NDUFAF1 (Complex I intermediate-associated protein 30, mitochondrial) in Gallus gallus [E1BZH1]

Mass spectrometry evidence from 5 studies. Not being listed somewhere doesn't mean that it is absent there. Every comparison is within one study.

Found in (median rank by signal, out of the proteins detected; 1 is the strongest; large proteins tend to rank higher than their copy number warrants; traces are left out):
liver	#2500 of 5300 (1 study)
DT40 cells	#3000 of 6100 (1 study)
midbrain	#4000 of 5800 (1 study)

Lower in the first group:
day 15 vs day 1 of chondrogenic culture, in chondrogenic micromass cultures from chicken embryonic limb bud chondroprogenitor cells: 1.9× (n=3)
day 6 vs day 1 of chondrogenic culture, in chondrogenic micromass cultures from chicken embryonic limb bud chondroprogenitor cells: 1.7× (n=3)

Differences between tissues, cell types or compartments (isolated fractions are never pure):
migrasomes (trypsin) vs cell body, in Gallus gallus embryo cells: 1.7× higher (n=2)